Title: PC 26:1_20:4

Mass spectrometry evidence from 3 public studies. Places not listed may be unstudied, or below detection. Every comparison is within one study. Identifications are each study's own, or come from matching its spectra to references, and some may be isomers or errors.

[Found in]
basal ganglia (Mus musculus)  2 studies
cerebellum (Mus musculus)  2 studies
hypothalamus (Mus musculus)  2 studies
medulla (Mus musculus)  2 studies
midbrain (Mus musculus)  2 studies
pons (Mus musculus)  2 studies
thalamus (Mus musculus)  2 studies
MIA PaCa-2 cells (Homo sapiens)  1 study
hippocampus (Mus musculus)  1 study

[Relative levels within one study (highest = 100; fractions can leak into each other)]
Mus musculus: medulla 100, pons 81, thalamus 47, midbrain 29, down to olfactory bulb 1

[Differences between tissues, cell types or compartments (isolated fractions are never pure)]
brain regions of 92-week-old wild-type C57BL/6N mice; cerebellum vs cerebral cortex: 9.1x higher (n=16)